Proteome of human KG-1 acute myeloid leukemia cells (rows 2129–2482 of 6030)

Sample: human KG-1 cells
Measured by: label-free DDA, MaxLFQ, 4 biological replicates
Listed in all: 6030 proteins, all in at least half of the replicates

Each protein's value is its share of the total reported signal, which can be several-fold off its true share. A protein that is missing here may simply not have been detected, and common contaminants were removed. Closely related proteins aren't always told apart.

rank	gene	protein	amount (ppm)	seen in
2129	HOOK3	Protein Hook homolog 3	61	4/4
2130	CWC22	Pre-mRNA-splicing factor CWC22 homolog	61	4/4
2131	FHL3	Four and a half LIM domains protein 3	61	4/4
2132	TIMM8B	Mitochondrial import inner membrane translocase subunit Tim8 B	61	4/4
2133	LRBA	Lipopolysaccharide-responsive and beige-like anchor protein	61	4/4
2134	HACD3	Very-long-chain (3R)-3-hydroxyacyl-CoA dehydratase 3	61	4/4
2135	POMP	Proteasome maturation protein	61	4/4
2136	CHTF18	Chromosome transmission fidelity protein 18 homolog	61	4/4
2137	NCAPD3	Condensin-2 complex subunit D3	61	4/4
2138	NCSTN	Nicastrin	61	4/4
2139	MRPL13	Large ribosomal subunit protein uL13m	61	4/4
2140	CTSS	Cathepsin S	61	4/4
2141	DNAJC13	DnaJ homolog subfamily C member 13	61	4/4
2142	SLC7A5	Large neutral amino acids transporter small subunit 1	61	4/4
2143	PIK3CD	Phosphatidylinositol 4,5-bisphosphate 3-kinase catalytic subunit delta isoform	61	4/4
2144	LEMD2	LEM domain-containing protein 2	61	4/4
2145	GEMIN4	Gem-associated protein 4	61	4/4
2146	IKBIP	Inhibitor of nuclear factor kappa-B kinase-interacting protein	61	4/4
2147	SLFN11	Schlafen family member 11	61	4/4
2148	CYCS	Cytochrome c	61	4/4
2149	ADISSP	Adipose-secreted signaling protein	61	4/4
2150	ACTR1A	Alpha-centractin	61	4/4
2151	AUP1	Lipid droplet-regulating VLDL assembly factor AUP1	61	4/4
2152	ZC3H18	Zinc finger CCCH domain-containing protein 18	61	4/4
2153	SEH1L	Nucleoporin SEH1	61	4/4
2154	GMPR2	GMP reductase 2	61	4/4
2155	RRP7A	Ribosomal RNA-processing protein 7 homolog A	60	4/4
2156	SLC25A24	Mitochondrial adenyl nucleotide antiporter SLC25A24	60	4/4
2157	PPP1R18	Phostensin	60	4/4
2158	PRIM2	DNA primase large subunit	60	4/4
2159	KIF14	Kinesin-like protein KIF14	60	4/4
2160	CHID1	Chitinase domain-containing protein 1	60	4/4
2161	ABCB10	ATP-binding cassette sub-family B member 10, mitochondrial	60	4/4
2162	VARS2	Valine--tRNA ligase, mitochondrial	60	4/4
2163	CCDC12	Coiled-coil domain-containing protein 12	60	4/4
2164	DYNLRB1	Dynein light chain roadblock-type 1	60	4/4
2165	VIRMA	Protein virilizer homolog	60	4/4
2166	PARN	Poly(A)-specific ribonuclease PARN	60	4/4
2167	PPP1R9B	Neurabin-2	60	4/4
2168	PIGS	GPI-anchor transamidase component PIGS	60	4/4
2169	PPIG	Peptidyl-prolyl cis-trans isomerase G	60	4/4
2170	TARS2	Threonine--tRNA ligase, mitochondrial	60	4/4
2171	SCAMP2	Secretory carrier-associated membrane protein 2	60	4/4
2172	TRMT1L	tRNA (guanine(27)-N(2))-dimethyltransferase	60	4/4
2173	EXOC2	Exocyst complex component 2	60	4/4
2174	LSM3	U6 snRNA-associated Sm-like protein LSm3	60	4/4
2175	TNS3	Tensin-3	60	4/4
2176	CBX1	Chromobox protein homolog 1	60	4/4
2177	CTDP1	RNA polymerase II subunit A C-terminal domain phosphatase	60	4/4
2178	IKBKG	NF-kappa-B essential modulator	60	4/4
2179	PSMG2	Proteasome assembly chaperone 2	60	4/4
2180	NBEAL2	Neurobeachin-like protein 2	60	4/4
2181	PECAM1	Platelet endothelial cell adhesion molecule	60	4/4
2182	TRAF3IP3	TRAF3-interacting JNK-activating modulator	60	4/4
2183	PLK1	Serine/threonine-protein kinase PLK1	60	4/4
2184	SH3GL1	Endophilin-A2	59	4/4
2185	ACSS1	Acetyl-coenzyme A synthetase 2-like, mitochondrial	59	4/4
2186	KDM3B	Lysine-specific demethylase 3B	59	4/4
2187	CARMIL2	Capping protein, Arp2/3 and myosin-I linker protein 2	59	4/4
2188	CCDC86	Coiled-coil domain-containing protein 86	59	4/4
2189	TEX10	Testis-expressed protein 10	59	4/4
2190	DNPH1	5-hydroxymethyl-dUMP N-hydrolase	59	4/4
2191	NUFIP2	FMR1-interacting protein NUFIP2	59	4/4
2192	TUBGCP2	Gamma-tubulin complex component 2	59	4/4
2193	DDX51	ATP-dependent RNA helicase DDX51	59	4/4
2194	MYDGF	Myeloid-derived growth factor	59	4/4
2195	ISYNA1	Inositol-3-phosphate synthase 1	59	4/4
2196	RBM12B	RNA-binding protein 12B	59	4/4
2197	SLC4A1AP	Kanadaptin	59	4/4
2198	ARID2	AT-rich interactive domain-containing protein 2	59	4/4
2199	MRPS35	Small ribosomal subunit protein mS35	59	4/4
2200	MRPS16	Small ribosomal subunit protein bS16m	59	4/4
2201	MRPS18A	Large ribosomal subunit protein mL66	59	4/4
2202	SMAD3	Mothers against decapentaplegic homolog 3	59	4/4
2203	XPOT	Exportin-T	58	4/4
2204	SURF4	Surfeit locus protein 4	58	4/4
2205	RECQL5	ATP-dependent DNA helicase Q5	58	4/4
2206	MTA1	Metastasis-associated protein MTA1	58	4/4
2207	UBL5	Ubiquitin-like protein 5	58	4/4
2208	PMM2	Phosphomannomutase 2	58	4/4
2209	COPZ1	Coatomer subunit zeta-1	58	4/4
2210	POLR2E	DNA-directed RNA polymerases I, II, and III subunit RPABC1	58	4/4
2211	STRN	Striatin	58	4/4
2212	TMX2	Thioredoxin-related transmembrane protein 2	58	4/4
2213	OXA1L	Mitochondrial inner membrane protein OXA1L	58	4/4
2214	GOPC	Golgi-associated PDZ and coiled-coil motif-containing protein	58	4/4
2215	SURF6	Surfeit locus protein 6	58	4/4
2216	PGP	Glycerol-3-phosphate phosphatase	58	4/4
2217	MTPAP	Poly(A) RNA polymerase, mitochondrial	58	4/4
2218	GBP1	Guanylate-binding protein 1	58	4/4
2219	FAM50A	Protein FAM50A	58	4/4
2220	MRPL49	Large ribosomal subunit protein mL49	58	4/4
2221	CTCF	Transcriptional repressor CTCF	58	4/4
2222	APP	Amyloid-beta precursor protein	58	4/4
2223	OGFOD1	Prolyl 3-hydroxylase OGFOD1	58	4/4
2224	NUCB1	Nucleobindin-1	58	4/4
2225	TRAPPC3	Trafficking protein particle complex subunit 3	58	4/4
2226	NFATC2	Nuclear factor of activated T-cells, cytoplasmic 2	57	4/4
2227	LTN1	E3 ubiquitin-protein ligase listerin	57	4/4
2228	COPS7B	COP9 signalosome complex subunit 7b	57	4/4
2229	UBE3A	Ubiquitin-protein ligase E3A	57	4/4
2230	YME1L1	ATP-dependent zinc metalloprotease YME1L1	57	4/4
2231	CLPP	ATP-dependent Clp protease proteolytic subunit, mitochondrial	57	4/4
2232	RAB21	Ras-related protein Rab-21	57	4/4
2233	VPS4A	Vacuolar protein sorting-associated protein 4A	57	4/4
2234	JAK3	Tyrosine-protein kinase JAK3	57	4/4
2235	SETX	Probable helicase senataxin	57	4/4
2236	PRPSAP2	Phosphoribosyl pyrophosphate synthase-associated protein 2	57	4/4
2237	GOLGA2	Golgin subfamily A member 2	57	4/4
2238	XPO4	Exportin-4	57	4/4
2239	ARMC8	Armadillo repeat-containing protein 8	57	4/4
2240	KNTC1	Kinetochore-associated protein 1	57	4/4
2241	DPF2	Zinc finger protein ubi-d4	57	4/4
2242	POLB	DNA polymerase beta	57	4/4
2243	LRRFIP2	Leucine-rich repeat flightless-interacting protein 2	57	4/4
2244	ASF1B	Histone chaperone ASF1B	57	4/4
2245	SEPTIN11	Septin-11	57	4/4
2246	MRI1	Methylthioribose-1-phosphate isomerase	57	4/4
2247	PRPS2	Ribose-phosphate pyrophosphokinase 2	57	4/4
2248	LUC7L	Putative RNA-binding protein Luc7-like 1	57	4/4
2249	CCDC22	Coiled-coil domain-containing protein 22	57	4/4
2250	TFIP11	Tuftelin-interacting protein 11	56	4/4
2251	PEX14	Peroxisomal membrane protein PEX14	56	4/4
2252	CLPTM1	Putative lipid scramblase CLPTM1	56	4/4
2253	RAB18	Ras-related protein Rab-18	56	4/4
2254	C11orf54	Ester hydrolase C11orf54	56	4/4
2255	CCDC88A	Girdin	56	4/4
2256	CASP8	Caspase-8	56	4/4
2257	COX17	Cytochrome c oxidase copper chaperone	56	4/4
2258	DDI2	Protein DDI1 homolog 2	56	4/4
2259	AKAP1	A-kinase anchor protein 1, mitochondrial	56	4/4
2260	NDUFAF4	NADH dehydrogenase [ubiquinone] 1 alpha subcomplex assembly factor 4	56	4/4
2261	TM9SF3	Transmembrane 9 superfamily member 3	56	4/4
2262	LCLAT1	Lysocardiolipin acyltransferase 1	56	4/4
2263	TRIM33	E3 ubiquitin-protein ligase TRIM33	55	4/4
2264	PTK2	Focal adhesion kinase 1	55	4/4
2265	SCAF11	Protein SCAF11	55	4/4
2266	VPS13A	Intermembrane lipid transfer protein VPS13A	55	4/4
2267	MRPL45	Large ribosomal subunit protein mL45	55	4/4
2268	CD47	Leukocyte surface antigen CD47	55	4/4
2269	ACAP2	Arf-GAP with coiled-coil, ANK repeat and PH domain-containing protein 2	55	4/4
2270	NUP35	Nucleoporin NUP35	55	4/4
2271	NDUFB7	NADH dehydrogenase [ubiquinone] 1 beta subcomplex subunit 7	55	4/4
2272	CLIP2	CAP-Gly domain-containing linker protein 2	55	4/4
2273	KPNA6	Importin subunit alpha-7	55	4/4
2274	F5H0B0		55	4/4
2275	ZFAND1	AN1-type zinc finger protein 1	55	4/4
2276	H0YIV9	Glutamyl-tRNA(Gln) amidotransferase subunit C, mitochondrial	55	4/4
2277	COX7A2	Cytochrome c oxidase subunit 7A2, mitochondrial	55	4/4
2278	POLA1	DNA polymerase alpha catalytic subunit	55	4/4
2279	SLC25A12	Electrogenic aspartate/glutamate antiporter SLC25A12, mitochondrial	55	4/4
2280	BIN1	Myc box-dependent-interacting protein 1	55	4/4
2281	ARPC1A	Actin-related protein 2/3 complex subunit 1A	55	4/4
2282	HSD17B11	Estradiol 17-beta-dehydrogenase 11	55	4/4
2283	CRLF3	Cytokine receptor-like factor 3	55	4/4
2284	SPC24	Kinetochore protein Spc24	55	4/4
2285	HINT2	Adenosine 5'-monophosphoramidase HINT2	55	4/4
2286	C8orf33	UPF0488 protein C8orf33	55	4/4
2287	KEAP1	Kelch-like ECH-associated protein 1	55	4/4
2288	MSI2	RNA-binding protein Musashi homolog 2	55	4/4
2289	PPP2R2A	Serine/threonine-protein phosphatase 2A 55 kDa regulatory subunit B alpha isoform	55	4/4
2290	LSM2	U6 snRNA-associated Sm-like protein LSm2	55	4/4
2291	WDR46	WD repeat-containing protein 46	55	4/4
2292	PPIP5K2	Inositol hexakisphosphate and diphosphoinositol-pentakisphosphate kinase 2	55	4/4
2293	POFUT1	GDP-fucose protein O-fucosyltransferase 1	55	4/4
2294	CHCHD2/CHCHD2P9	Coiled-coil-helix-coiled-coil-helix domain-containing protein 2	54	4/4
2295	SERF2	Small EDRK-rich factor 2	54	4/4
2296	CWF19L1	CWF19-like protein 1	54	4/4
2297	TTC1	Tetratricopeptide repeat protein 1	54	4/4
2298	MYO9B	Unconventional myosin-IXb	54	4/4
2299	RNMT	mRNA cap guanine-N(7) methyltransferase	54	4/4
2300	GID8	Glucose-induced degradation protein 8 homolog	54	4/4
2301	SLC25A11	Mitochondrial 2-oxoglutarate/malate carrier protein	54	4/4
2302	PCYT1A	Choline-phosphate cytidylyltransferase A	54	4/4
2303	TGS1	Trimethylguanosine synthase	54	4/4
2304	DDX52	Probable ATP-dependent RNA helicase DDX52	54	4/4
2305	SSR3	Translocon-associated protein subunit gamma	54	4/4
2306	MORC3	MORC family CW-type zinc finger protein 3	54	4/4
2307	POLD2	DNA polymerase delta subunit 2	54	4/4
2308	LTV1	Protein LTV1 homolog	54	4/4
2309	TMED4	Transmembrane emp24 domain-containing protein 4	54	4/4
2310	PDIA5	Protein disulfide-isomerase A5	54	4/4
2311	RMC1	Regulator of MON1-CCZ1 complex	54	4/4
2312	HMGB3	High mobility group protein B3	54	4/4
2313	MRPL50	Large ribosomal subunit protein mL50	54	4/4
2314	TTF2	Transcription termination factor 2	54	4/4
2315	ARRB2	Beta-arrestin-2	54	4/4
2316	UBE2T	Ubiquitin-conjugating enzyme E2 T	54	4/4
2317	PRKAA1	5'-AMP-activated protein kinase catalytic subunit alpha-1	54	4/4
2318	CRNKL1	Crooked neck-like protein 1	54	4/4
2319	E9PSI1	Transmembrane 9 superfamily member	54	4/4
2320	EEFSEC	Selenocysteine-specific elongation factor	54	4/4
2321	PPP1CC	Serine/threonine-protein phosphatase PP1-gamma catalytic subunit	54	4/4
2322	KIF22	Kinesin-like protein KIF22	54	4/4
2323	ADPGK	ADP-dependent glucokinase	53	4/4
2324	WIPF1	WAS/WASL-interacting protein family member 1	53	4/4
2325	FOCAD	Focadhesin	53	4/4
2326	FGD3	FYVE, RhoGEF and PH domain-containing protein 3	53	4/4
2327	RIDA	2-iminobutanoate/2-iminopropanoate deaminase	53	4/4
2328	NUSAP1	Nucleolar and spindle-associated protein 1	53	4/4
2329	PITHD1	PITH domain-containing protein 1	53	4/4
2330	PPP4R2	Serine/threonine-protein phosphatase 4 regulatory subunit 2	53	4/4
2331	AAMP	Angio-associated migratory cell protein	53	4/4
2332	MRPL1	Large ribosomal subunit protein uL1m	53	4/4
2333	SDAD1	Protein SDA1 homolog	53	4/4
2334	SPEN	Msx2-interacting protein	53	4/4
2335	FAF1	FAS-associated factor 1	53	4/4
2336	LSG1	Large subunit GTPase 1 homolog	53	4/4
2337	ARF5	ADP-ribosylation factor 5	53	4/4
2338	MMUT	Methylmalonyl-CoA mutase, mitochondrial	53	4/4
2339	LAMTOR5	Ragulator complex protein LAMTOR5	53	4/4
2340	LARP4	La-related protein 4	53	4/4
2341	PALS2	Protein PALS2	53	4/4
2342	CNOT9	CCR4-NOT transcription complex subunit 9	53	4/4
2343	CIP2A	Protein CIP2A	53	4/4
2344	TP53RK	EKC/KEOPS complex subunit TP53RK	53	4/4
2345	MFAP1	Microfibrillar-associated protein 1	53	4/4
2346	EXOSC8	Exosome complex component RRP43	53	4/4
2347	ATP6V1G1	V-type proton ATPase subunit G 1	53	4/4
2348	BCR	Breakpoint cluster region protein	53	4/4
2349	BRCC3	Lys-63-specific deubiquitinase BRCC36	53	4/4
2350	DIABLO	Diablo IAP-binding mitochondrial protein	53	4/4
2351	USP48	Ubiquitin carboxyl-terminal hydrolase 48	53	4/4
2352	PHKB	Phosphorylase b kinase regulatory subunit beta	52	4/4
2353	HMGCL	Hydroxymethylglutaryl-CoA lyase, mitochondrial	52	4/4
2354	TARBP1	tRNA (guanosine(18)-2'-O)-methyltransferase TARBP1	52	4/4
2355	INTS1	Integrator complex subunit 1	52	4/4
2356	PPP3R1	Calcineurin subunit B type 1	52	4/4
2357	DENND3	DENN domain-containing protein 3	52	4/4
2358	TXLNG	Gamma-taxilin	52	4/4
2359	NUBP2	Cytosolic Fe-S cluster assembly factor NUBP2	52	4/4
2360	GNB2	Guanine nucleotide-binding protein G(I)/G(S)/G(T) subunit beta-2	52	4/4
2361	MRPS34	Small ribosomal subunit protein mS34	52	4/4
2362	CKAP2	Cytoskeleton-associated protein 2	52	4/4
2363	YKT6	Synaptobrevin homolog YKT6	52	4/4
2364	PIGT	GPI-anchor transamidase component PIGT	52	4/4
2365	FOXK1	Forkhead box protein K1	52	4/4
2366	CDC123	Translation initiation factor eIF2 assembly protein	52	4/4
2367	PCLAF	PCNA-associated factor	52	4/4
2368	NIPBL	Nipped-B-like protein	52	4/4
2369	MIPEP	Mitochondrial intermediate peptidase	52	4/4
2370	PHRF1	PHD and RING finger domain-containing protein 1	52	4/4
2371	NAGK	N-acetyl-D-glucosamine kinase	52	4/4
2372	RAB32	Ras-related protein Rab-32	51	4/4
2373	NEK7	Serine/threonine-protein kinase Nek7	51	4/4
2374	HELLS	Lymphoid-specific helicase	51	4/4
2375	GNPAT	Dihydroxyacetone phosphate acyltransferase	51	4/4
2376	MAP4K4	Mitogen-activated protein kinase kinase kinase kinase 4	51	4/4
2377	CD33	Myeloid cell surface antigen CD33	51	4/4
2378	HECTD1	E3 ubiquitin-protein ligase HECTD1	51	4/4
2379	UBXN4	UBX domain-containing protein 4	51	4/4
2380	NOL10	Nucleolar protein 10	51	4/4
2381	MRPL19	Large ribosomal subunit protein bL19m	51	4/4
2382	GTPBP10	GTP-binding protein 10	51	4/4
2383	MAP7D1	MAP7 domain-containing protein 1	51	4/4
2384	PPIE	Peptidyl-prolyl cis-trans isomerase E	51	4/4
2385	GCLM	Glutamate--cysteine ligase regulatory subunit	51	4/4
2386	ARF6	ADP-ribosylation factor 6	51	4/4
2387	SEL1L	Protein sel-1 homolog 1	51	4/4
2388	ACSF3	Malonate--CoA ligase ACSF3, mitochondrial	51	4/4
2389	DIMT1	Dimethyladenosine transferase	51	4/4
2390	RCOR1	REST corepressor 1	51	4/4
2391	HIBADH	3-hydroxyisobutyrate dehydrogenase, mitochondrial	51	4/4
2392	WNK1	Serine/threonine-protein kinase WNK1	51	4/4
2393	DSC2	Desmocollin-2	51	4/4
2394	ADGRE5	Adhesion G protein-coupled receptor E5	51	4/4
2395	PSMB5	Proteasome subunit beta type-5	51	4/4
2396	GNAQ	Guanine nucleotide-binding protein G(q) subunit alpha	51	4/4
2397	GDAP1	Ganglioside-induced differentiation-associated protein 1	51	4/4
2398	NOP9	Nucleolar protein 9	51	4/4
2399	STX4	Syntaxin-4	51	4/4
2400	SH3GLB2	Endophilin-B2	51	4/4
2401	HSF1	Heat shock factor protein 1	51	4/4
2402	PRKCQ	Protein kinase C theta type	51	4/4
2403	ATP5ME	ATP synthase F(0) complex subunit e, mitochondrial	51	4/4
2404	PTRHD1	Putative peptidyl-tRNA hydrolase PTRHD1	50	4/4
2405	GABPA	GA-binding protein alpha chain	50	4/4
2406	RPP30	Ribonuclease P protein subunit p30	50	4/4
2407	ZC3H4	Zinc finger CCCH domain-containing protein 4	50	4/4
2408	ZC3HC1	Zinc finger C3HC-type protein 1	50	4/4
2409	ZMYND8	MYND-type zinc finger-containing chromatin reader ZMYND8	50	4/4
2410	PTK2B	Protein-tyrosine kinase 2-beta	50	4/4
2411	ENY2	Transcription and mRNA export factor ENY2	50	4/4
2412	MRPL44	Large ribosomal subunit protein mL44	50	4/4
2413	BRD3	Bromodomain-containing protein 3	50	4/4
2414	ANKRD27	Ankyrin repeat domain-containing protein 27	50	4/4
2415	CCDC51	Mitochondrial potassium channel	50	4/4
2416	RIC8A	Chaperone Ric-8A	50	4/4
2417	GRIPAP1	GRIP1-associated protein 1	50	4/4
2418	EXOC3	Exocyst complex component 3	50	4/4
2419	TMED3	Transmembrane emp24 domain-containing protein 3	50	4/4
2420	GOLIM4	Golgi integral membrane protein 4	50	4/4
2421	KLHL6	Kelch-like protein 6	50	4/4
2422	CISD1	CDGSH iron-sulfur domain-containing protein 1	50	4/4
2423	NDUFA7	NADH dehydrogenase [ubiquinone] 1 alpha subcomplex subunit 7	50	4/4
2424	ERLIN1	Erlin-1	50	4/4
2425	GNL3L	Guanine nucleotide-binding protein-like 3-like protein	50	4/4
2426	BNIP1	Vesicle transport protein SEC20	50	4/4
2427	DNAJB6	DnaJ homolog subfamily B member 6	50	4/4
2428	PRIM1	DNA primase small subunit	50	4/4
2429	MAD2L1	Mitotic spindle assembly checkpoint protein MAD2A	50	4/4
2430	NPC2	NPC intracellular cholesterol transporter 2	50	4/4
2431	MRPS30	Large ribosomal subunit protein mL65	50	4/4
2432	NMI	N-myc-interactor	50	4/4
2433	HMBS	Porphobilinogen deaminase	50	4/4
2434	HSPA4L	Heat shock 70 kDa protein 4L	49	4/4
2435	LUZP1	Leucine zipper protein 1	49	4/4
2436	IFITM3	Interferon-induced transmembrane protein 3	49	3/4
2437	SFXN3	Sideroflexin-3	49	4/4
2438	YARS2	Tyrosine--tRNA ligase, mitochondrial	49	4/4
2439	ERMP1	Endoplasmic reticulum metallopeptidase 1	49	4/4
2440	PTGS1	Prostaglandin G/H synthase 1	49	4/4
2441	AGK	Acylglycerol kinase, mitochondrial	49	4/4
2442	CSTF2	Cleavage stimulation factor subunit 2	49	4/4
2443	CHMP6	Charged multivesicular body protein 6	49	4/4
2444	RMDN1	Regulator of microtubule dynamics protein 1	49	4/4
2445	PRMT3	Protein arginine N-methyltransferase 3	49	4/4
2446	CUL4B	Cullin-4B	49	4/4
2447	IGFBP2	Insulin-like growth factor-binding protein 2	49	4/4
2448	NEDD8	NEDD8 ubiquitin like modifier	49	4/4
2449	URB2	Unhealthy ribosome biogenesis protein 2 homolog	49	4/4
2450	NAA25	N-alpha-acetyltransferase 25, NatB auxiliary subunit	49	4/4
2451	PLIN2	Perilipin-2	49	4/4
2452	AGFG1	Arf-GAP domain and FG repeat-containing protein 1	49	4/4
2453	NVL	Nuclear valosin-containing protein-like	49	4/4
2454	RLIG1	RNA ligase 1	49	4/4
2455	DUSP3	Dual specificity protein phosphatase 3	48	4/4
2456	NGDN	Neuroguidin	48	4/4
2457	MTR	Methionine synthase	48	4/4
2458	PRPSAP1	Phosphoribosyl pyrophosphate synthase-associated protein 1	48	4/4
2459	CD82	CD82 antigen	48	4/4
2460	DIP2B	Disco-interacting protein 2 homolog B	48	4/4
2461	TRMT2A	tRNA (uracil-5-)-methyltransferase homolog A	48	4/4
2462	APOBEC3G	DNA dC->dU-editing enzyme APOBEC-3G	48	4/4
2463	UTP23	rRNA-processing protein UTP23 homolog	48	4/4
2464	AAAS	Aladin	48	4/4
2465	SKIC3	Superkiller complex protein 3	48	4/4
2466	ANKHD1	Ankyrin repeat and KH domain-containing protein 1	48	4/4
2467	OARD1	ADP-ribose glycohydrolase OARD1	48	4/4
2468	POLR1E	DNA-directed RNA polymerase I subunit RPA49	48	4/4
2469	PXK	PX domain-containing protein kinase-like protein	48	4/4
2470	NFS1	Cysteine desulfurase	48	4/4
2471	LSM7	U6 snRNA-associated Sm-like protein LSm7	48	4/4
2472	SEC11A	Signal peptidase complex catalytic subunit SEC11A	48	4/4
2473	SMARCB1	SWI/SNF-related matrix-associated actin-dependent regulator of chromatin subfamily B member 1	48	4/4
2474	TFB2M	Dimethyladenosine transferase 2, mitochondrial	48	4/4
2475	KRR1	KRR1 small subunit processome component homolog	48	4/4
2476	SBNO1	Protein strawberry notch homolog 1	48	4/4
2477	GLRX5	Glutaredoxin-related protein 5, mitochondrial	48	4/4
2478	NOL9	Polynucleotide 5'-hydroxyl-kinase NOL9	48	4/4
2479	FXN	Frataxin, mitochondrial	48	4/4
2480	PPAT	Amidophosphoribosyltransferase	48	4/4
2481	TASOR	Protein TASOR	48	4/4
2482	ITSN2	Intersectin-2	48	4/4